## Family with sequence similarity 98 member B (FAM98B), Chlorocebus sabaeus

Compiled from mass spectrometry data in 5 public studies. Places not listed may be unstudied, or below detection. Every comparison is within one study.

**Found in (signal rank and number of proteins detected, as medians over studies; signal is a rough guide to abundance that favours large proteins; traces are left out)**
- Vero E6 cells (Chlorocebus sabaeus with Severe acute respiratory syndrome coronavirus 2) — rank 1200 of 4300 (4 studies, 750 to 3900)
- COS-7 cells — rank 1700 of 7900 (1 study)
- Vero E6 cells — rank 2500 of 5100 (2 studies, 690 to 4200)